Title: Drosophila melanogaster LeuRS (leucine--tRNA ligase)

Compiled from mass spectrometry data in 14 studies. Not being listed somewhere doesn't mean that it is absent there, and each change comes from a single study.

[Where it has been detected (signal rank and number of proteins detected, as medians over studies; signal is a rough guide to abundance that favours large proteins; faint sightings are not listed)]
  S2R+ cells; #290 of 4200 (1 study)
  testis; #760 of 5700 (1 study)
  prepupa; #1100 of 6900 (1 study)
  S2 cells (Drosophila melanogaster with Cricket paralysis virus); #550 of 1400 (1 study)
  trachea; #400 of 700 (1 study)
  S2 cells; #560 of 1400 (1 study)
  larva; #1100 of 5100 (2 studies, 880 to 1300)
  flight muscle; #870 of 2200 (1 study)
  head; #2100 of 5300 (3 studies, 1300 to 2100)

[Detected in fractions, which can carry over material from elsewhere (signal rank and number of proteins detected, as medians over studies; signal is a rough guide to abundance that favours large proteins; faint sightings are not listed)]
  S2 cells, lipid droplets; #310 of 4100 (1 study)
  L2-4 cells, soluble nuclear extract; #580 of 3800 (1 study)
  L2-4 cells, chromatin; #680 of 3400 (1 study)
  Kc167 cells, nucleus; #730 of 3600 (1 study)
  L2-4 cells, cytoplasm; #830 of 3300 (1 study)

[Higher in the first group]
  P. entomophila infection (16 h) vs uninfected [dissected guts of adult female Drosophila melanogaster]: 2.4x (n=5)